**SREBF2 (Sterol regulatory element-binding protein 2) in Homo sapiens**

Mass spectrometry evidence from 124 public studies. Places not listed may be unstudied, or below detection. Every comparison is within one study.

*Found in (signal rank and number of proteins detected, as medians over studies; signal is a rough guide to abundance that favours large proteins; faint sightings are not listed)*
• D283 Med cells — rank 2000 of 9600 (1 study)
• DAOY cells — rank 3100 of 7000 (1 study)
• Ewing sarcoma cells — rank 3200 of 7300 (1 study)
• HEK293T cells — rank 3500 of 8000 (4 studies, 3200 to 6200)
• Huh7 cells (Homo sapiens with SARS coronavirus) — rank 3100 of 6500 (1 study)
• embryonic stem cells — rank 3700 of 9000 (3 studies, 3400 to 5400)
• N/TERT-1 keratinocytes — rank 3300 of 6900 (1 study)
• germinal vesicle oocytes — rank 3100 of 6000 (1 study)
• granulosa cells — rank 3100 of 5700 (1 study)
• iPSC-derived macrophages — rank 4000 of 9100 (1 study)
• Huh7 cells (Homo sapiens with MERS coronavirus) — rank 3500 of 6900 (1 study)
• K029A cells — rank 3500 of 6600 (1 study)
• HFFF-TERT fibroblasts (Homo sapiens with human cytomegalovirus) — rank 3700 of 7300 (1 study)
• urothelial cells — rank 3700 of 7500 (1 study)
• prostate cancer cells — rank 3300 of 5800 (2 studies, 730 to 5900)
• urothelial cells (Homo sapiens with BK polyomavirus) — rank 3800 of 7500 (1 study)
• foreskin fibroblasts — rank 4200 of 9000 (1 study)
• HEK293 cells — rank 3700 of 6400 (4 studies, 1300 to 5800)
• induced hepatocytes — rank 3600 of 5900 (1 study)
• THP-1 macrophages — rank 3900 of 7100 (1 study)
• HMC3 cells — rank 4200 of 8200 (1 study)
• K562 cells — rank 4200 of 8100 (3 studies, 1700 to 4600)
• iPSC-derived neural cells — rank 4300 of 8300 (1 study)
• MRC-5 cells — rank 3600 of 5900 (1 study)
• MRC-5 cells (Homo sapiens with Simian adenovirus Y25 with Severe acute respiratory syndrome coronavirus 2) — rank 3700 of 5900 (1 study)
• induced pluripotent stem cells — rank 4200 of 7700 (6 studies, 3400 to 5500)
• Huh7 cells (Homo sapiens with Severe acute respiratory syndrome coronavirus 2) — rank 4200 of 7600 (1 study)
• A2780 cells — rank 4200 of 7300 (1 study)
• iPSC-derived dopaminergic neurons — rank 4700 of 8800 (1 study)
• HAP1 cells — rank 4300 of 7100 (3 studies, 3200 to 4800)
• induced neurons — rank 4600 of 7800 (2 studies, 3200 to 6000)
• renal proximal tubular epithelial cells (Homo sapiens with BK polyomavirus) — rank 4500 of 7500 (1 study)
• renal proximal tubular epithelial cells — rank 4600 of 7500 (1 study)
• TEX cells — rank 4400 of 6800 (1 study)
• iPSC-derived cardiomyocytes — rank 5600 of 11000 (1 study)
• 293T cells — rank 4700 of 7600 (1 study)
• RKO cells — rank 4500 of 7000 (1 study)
• LS180 cells — rank 5600 of 11000 (1 study)
• mesenchymal stem cells — rank 4300 of 6300 (1 study)
• Huh7 cells — rank 4700 of 7600 (5 studies, 3200 to 5600)
• 293T cells (Homo sapiens with Severe acute respiratory syndrome coronavirus 2) — rank 4700 of 7600 (1 study)
• RC-K8 cells — rank 4800 of 7800 (1 study)
• trophectoderm-like cells — rank 5100 of 8600 (1 study)
• kidney tubular epithelial cells — rank 5300 of 9200 (1 study)
• HT-29 cells — rank 4500 of 6800 (1 study)
• valve interstitial cells — rank 4800 of 7600 (1 study)
• KBM-7 cells — rank 4800 of 7500 (1 study)
• retinal pigment epithelium — rank 4700 of 7100 (1 study)
• Calu-3 cells — rank 4800 of 7400 (1 study)
• HepG2 cells — rank 5100 of 8200 (1 study)
• liver sinusoidal endothelial cells — rank 4700 of 6800 (1 study)
• Ramos cells — rank 4600 of 6600 (1 study)
• A549 cells — rank 5000 of 7700 (2 studies, 4900 to 5100)
• NALM-6 cells — rank 5100 of 8100 (1 study)
• prefrontal cortex — rank 5300 of 8500 (1 study)
• cultured breast cell line — rank 4800 of 6900 (1 study)
• Caco-2 cells — rank 4900 of 7100 (2 studies, 4600 to 5200)
• embryoid bodies — rank 4900 of 7200 (1 study)
• CD4+ T cells — rank 5100 of 7700 (2 studies, 4900 to 5300)
• iPSC-derived neuronal cells — rank 5100 of 7600 (1 study)
• JJN-3 cells — rank 5400 of 8400 (1 study)
• NB1 cells — rank 5400 of 8300 (2 studies, 4100 to 6700)
• U2OS cells — rank 5500 of 8700 (1 study)
• Jurkat cells — rank 5300 of 7800 (2 studies, 4200 to 6300)
• Flp-In T-REx 293 cells — rank 5400 of 8300 (1 study)
• ARPE-19 cells — rank 5500 of 8300 (1 study)
• SH-SY5Y cells — rank 5800 of 9400 (3 studies, 4000 to 6300)
• SK-N-BE(2) cells — rank 5200 of 7600 (1 study)
• SEM cells — rank 5500 of 8100 (1 study)
• HCT116 cells — rank 6400 of 11000 (1 study)
• MDA-MB-468 cells — rank 6500 of 11000 (1 study)
• T-REx-293 cells — rank 5900 of 8900 (1 study)
• SK-MEL-28 cells — rank 6800 of 11000 (1 study)
• 1321N1 cells — rank 6800 of 11000 (1 study)
• MDA-MB-231 cells — rank 6400 of 9400 (1 study)

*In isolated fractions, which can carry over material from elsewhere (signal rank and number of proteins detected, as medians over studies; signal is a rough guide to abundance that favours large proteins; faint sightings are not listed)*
• A549 cells, early endosomes (Homo sapiens with Influenza A virus) — rank 1800 of 7400 (1 study)

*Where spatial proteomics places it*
• endoplasmic reticulum — Flp-In 293 cells, THP-1 cells, iNeurons
• endoplasmic reticulum, including peroxisome — HCC827 cells, NCI-H322 cells, U251 cells

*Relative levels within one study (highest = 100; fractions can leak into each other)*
• HCC1187 cells 100, HCC1569 cells 96, HCC70 cells 93, HCC1937 cells 74, down to LCC2 cells 52
• induced pluripotent stem cells 100, HT-29 cells 58, RKO cells 54
• induced pluripotent stem cells 100, iPSC-derived endothelial cells 6
• fractions of HEK293T cells: REEP5-positive ER membrane vesicles 100, microsomes 25, whole 16
• fractions of HEK293T cells: SEC61b-positive ER membrane vesicles 100, microsomes 35, whole 9

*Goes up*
• 22Rv1 prostate cancer cells vs benign RWPE-1 cells, both in MEM [human 22Rv1 prostate cancer cells vs human RWPE-1 benign prostate epithelial cells]: quantified only in 22Rv1 (n=3)
• gemcitabine plus JNK-IN-8 vs gemcitabine alone [human A375 melanoma cells]: 1.7× (n=3)
• adrenocortical tumour vs normal adrenal tissue [adrenal gland tissue from children]: 2× (n=32)
• EBV infection (2 days) vs uninfected [primary B cells isolated from human peripheral blood and cultured]: 1.6× (n=3)
• EBV infection (4 days) vs uninfected [primary B cells isolated from human peripheral blood and cultured]: 1.3× (n=3)
• EBV infection (7 days) vs uninfected [primary B cells isolated from human peripheral blood and cultured]: 1.4× (n=3)
• Torin plus ATR inhibitor vs Torin alone [cultured human cells (FamB set)]: 1.4× (n=4)
• auxin-induced UPF1 depletion (12 h) vs DMSO [human HCT116 cells with auxin-inducible degron-tagged UPF1]: 2.4× (n=3)
• auxin-induced UPF1 depletion (15 h) vs DMSO [human HCT116 cells with auxin-inducible degron-tagged UPF1]: 2.5× (n=5)
• auxin-induced UPF1 depletion (18 h) vs DMSO [human HCT116 cells with auxin-inducible degron-tagged UPF1]: 1.8× (n=5)
• auxin-induced UPF1 depletion (24 h) vs DMSO [human HCT116 cells with auxin-inducible degron-tagged UPF1]: 3× (n=4)
• MG132 vs untreated, in wild type [mitochondria isolated from human HEK293 cells]: 2.2× (n=3)
• chronic heat stress 39 °C for 4 days vs 37 °C, wild type [human HEK293T cells]: 1.7× (n=3)
• MLN4924 vs DMSO in complete medium [human HEK293T cells]: 2.5× (n=4)
• MG132 vs DMSO in cysteine-free medium [human HEK293T cells]: 2.1× (n=4)
• MLN4924 vs DMSO in cysteine-free medium [human HEK293T cells]: 3.3× (n=4)
• MG132 (from 2 h after infection) vs no MG132, in vaccinia virus infection at 12 h [human HFFF-TERT fibroblasts]: 2.3× (n=3)
• Torin2 (24 h) vs DMSO [human HMC3 microglial cells]: 1.5× (n=3)
• RSL3 vs vehicle (DMSO) [human HT-1080 fibrosarcoma cells]: 1.5× (n=3)
• serum starvation (0.01% FBS, 1 day) vs complete medium [proliferative early-passage human IMR90 lung fibroblasts]: 1.6× (n=3)
• 8 uM Bortezomib (4 h) vs untreated, proliferative cells [human IMR90 lung fibroblasts]: 1.6× (n=4)
• 8 uM Bortezomib (4 h) vs untreated, senescent cells [human IMR90 lung fibroblasts]: 1.6× (n=4)
• iPSC 201B7 vs parental dermal fibroblasts [human induced pluripotent stem cells 201B7 vs human dermal fibroblasts HDF1388 in culture]: 3.3× (n=3)
• day 13 of differentiation vs day 0 iPSCs [human Ff-I01 iPSCs differentiated into hepatocyte-like cells in 2D culture]: 1.5× (n=3)
• activation for 6 h vs unstimulated [human Jurkat T cells]: 1.7× (n=3)
• MALAT1 knockdown vs negative control [human LM3 hepatocellular carcinoma cells]: quantified only in MALAT1 knockdown (n=3)
• 10 nM R1881 vs ethanol vehicle [human LNCaP cells grown in charcoal-stripped serum medium]: 1.8× (n=3)
• JPH203 plus MK-2206 vs JPH203 alone [human MIA PaCa-2 pancreatic cancer cells]: 2.8× (n=3)
• doxycycline-induced CDS2 knockout vs DMSO vehicle [human MP41 uveal melanoma cells expressing Cas9 with a doxycycline-inducible CDS2 sgRNA]: 1.4× (n=3)
• 3 nM carfilzomib (16 h) vs DMSO [human OPM2 multiple myeloma cells]: 2× (n=3)
• 500 nM brequinar (24 h) vs DMSO [human PaTu-8902 pancreatic cancer cells]: 1.3× (n=3)
• 5 uM brequinar (24 h) vs DMSO [human PaTu-8902 pancreatic cancer cells]: 1.4× (n=3)
• 5 uM brequinar (24 h) vs DMSO [human PaTu-8988T pancreatic cancer cells]: 1.6× (n=3)
• 10 µM TCBPA vs DMSO (8 days) [in vitro differentiated human SGBS adipocytes]: 2.5× (n=4)
• 2% DMSO vs N2B27 medium without DMSO [human naive pluripotent stem cells differentiated in 2D culture toward trophectoderm]: 1.5×

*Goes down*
• TNFa-mix vs untreated [human Caco-2 cells]: quantified only in untreated (n=6)
• SARS-CoV-2 infection (24 h) vs mock [human Calu-3 cells]: 1.4× (n=3)
• embryoid body differentiation vs undifferentiated stem cells [embryoid bodies differentiated from human HS980 embryonic stem cells vs human HS980 embryonic stem cells]: 1.5× (n=3)
• 5 µM FRB44 vs untreated [patient-derived GNS166 glioma stem cells cultured as adherent neural stem cell cultures]: 2.1× (n=4)
• 5 µM FRB56 vs untreated [patient-derived GNS166 glioma stem cells cultured as adherent neural stem cell cultures]: 2.8× (n=4)
• hypoxia (1% O2, 1 week) vs normoxia (21% O2) [human HEK293 wild-type cells]: 1.8× (n=3)
• diclofenac plus interleukin-6 vs interleukin-6 alone [human HepG2 hepatoma cells]: 1.7× (n=3)
• diclofenac vs DMSO vehicle [human HepG2 hepatoma cells]: 1.6× (n=3)
• Inflachromene (5 days) vs untreated [proliferative early-passage human IMR90 lung fibroblasts]: 2.1× (n=3)
• iPSC-derived endothelial cells (day 21) vs undifferentiated iPSCs [human iPSC-derived endothelial cells vs human induced pluripotent stem cells]: 14× (n=3)
• day 17 of differentiation vs day 0 [human induced pluripotent stem cells differentiated into keratinocytes in culture]: 1.6× (n=5)
• HSV-1 (MOI 0.1, 5 days) vs mock infection [human iPSC-derived (KOLF2.1J) neurons differentiated for 21 days]: 3.9× (n=3)
• basal-out suspension culture vs Matrigel culture, both in differentiation medium for 6 days [human jejunal enteroids derived from adult stem cells]: 3.1× (n=4)
• apical-out suspension culture vs Matrigel culture, both in differentiation medium for 6 days [human jejunal enteroids derived from adult stem cells]: 3.5× (n=4)
• chronic BRAF-inhibitor resistant vs parental, both DMSO-treated [human K029A melanoma cells]: 4.2× (n=3)
• STARD7 shRNA knockdown vs control shRNA [human MCF7 breast cancer cells]: quantified only in control (n=3)
• IFN-γ (24 h) vs no IFN-γ, both with negative control siRNA [human NCI-H1944 lung adenocarcinoma cells]: 1.5× (n=3)
• IFN-γ (48 h) vs no IFN-γ, both with negative control siRNA [human NCI-H1944 lung adenocarcinoma cells]: 1.4× (n=3)
• compound T (48 h) vs DMSO [human NCI-H660 cells]: 1.7× (n=3)
• 5 uM brequinar (7 days) vs DMSO [human PaTu-8902 pancreatic cancer cells]: 1.6× (n=3)
• SW620 vs SW480 cells [human SW620 colorectal adenocarcinoma cells vs human SW480 colorectal adenocarcinoma cells]: 1.3× (n=3)
• MVA infection (4 h) vs mock-infected (4 h) [PMA-differentiated human THP-1 macrophages]: 2.3× (n=2)
• MVA infection (12 h) vs mock-infected (12 h) [PMA-differentiated human THP-1 macrophages]: 3.9× (n=2)
• MVA infection with cytosine arabinoside (12 h) vs mock-infected (12 h) [PMA-differentiated human THP-1 macrophages]: 3.8× (n=2)
• heat-inactivated MVA (12 h) vs mock-infected (12 h) [PMA-differentiated human THP-1 macrophages]: 1.6× (n=2)

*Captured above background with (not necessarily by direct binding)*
• FLAG-SPSB1 pull-down vs empty vector pull-down [anti-FLAG pull-downs from human 293FT cells]: quantified only in SPSB1 bait (n=4)
• PLK1-3HA pull-down vs control pull-down [anti-HA pull-downs from human cultured cells arrested in mitosis with nocodazole and treated with BI-2536]: quantified only in PLK1-3HA (n=6)
• wild-type GCase pull-down vs empty vector control [anti-FLAG pull-downs from human Flp-In T-REx HEK293 cells inducibly expressing V5-FLAG-tagged GCase or empty vector]: 4.5× (n=2)
• E326K GCase pull-down vs empty vector control [anti-FLAG pull-downs from human Flp-In T-REx HEK293 cells inducibly expressing V5-FLAG-tagged GCase or empty vector]: 4.9× (n=2)
• L444P GCase pull-down vs empty vector control [anti-FLAG pull-downs from human Flp-In T-REx HEK293 cells inducibly expressing V5-FLAG-tagged GCase or empty vector]: 4.5× (n=2)
• TurboID-TMEM120A vs TurboID-NES [streptavidin pull-downs from ER membrane fractions of human HEK293T cells treated with oleic acid]: 4.4× (n=3)
• double-stranded ISD vs single-stranded ISD DNA [nucleic acid affinity pull-downs from lysates of human THP-1 cells]: quantified only in dsISD DNA (n=3)

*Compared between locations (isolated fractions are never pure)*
• HT-29 cells vs iPSCs [Homo sapiens]: 1.7× lower (n=3)
• nucleus vs cytosol [human neural stem cells]: 1.7× higher (n=4)
• RKO cells vs iPSCs [Homo sapiens]: 1.7× lower (n=3)

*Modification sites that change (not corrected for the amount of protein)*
• S117 phosphorylation (Q12772): copanlisib (24 h) vs vehicle control (24 h) [human pancreatic ductal adenocarcinoma cells]: 2× lower (n=3)
• S117 phosphorylation (Q12772): copanlisib plus subasumstat (24 h) vs vehicle control (24 h) [human pancreatic ductal adenocarcinoma cells]: 2.1× lower (n=3)
• S117 phosphorylation (Q12772): ZNF217 knockout vs wild type [human RC-K8 lymphoma cell clones]: 2.2× lower (n=4)
• S469 phosphorylation (Q12772): 30 min anti-IgM stimulation vs unstimulated, both with DMSO solvent [human BL-2 Burkitt lymphoma cells]: 1.4× higher (n=2)
• S469 phosphorylation (Q12772): brigatinib (2.5 µM, 24 h) vs untreated [human OVCAR-8 ovarian cancer cells]: 1.9× higher (n=3)